== ZEAMMB73_Zm00001d033237 (Uncharacterized conserved protein UCP031088 alpha/beta hydrolase), Zea mays [A0A1D6KX49] ==

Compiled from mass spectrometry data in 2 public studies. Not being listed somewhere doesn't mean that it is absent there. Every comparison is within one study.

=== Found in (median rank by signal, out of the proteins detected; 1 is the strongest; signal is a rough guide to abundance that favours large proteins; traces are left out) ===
root [rank 1100 of 2200 (1 study)]
embryo [rank 1100 of 1700 (1 study)]

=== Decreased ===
callus induced in culture from immature zygotic embryos of maize Tuxpeño VS-535 vs immature zygotic embryos of maize Tuxpeño VS-535; callus induced from immature embryo (one month) vs immature embryo: 3x (n=3)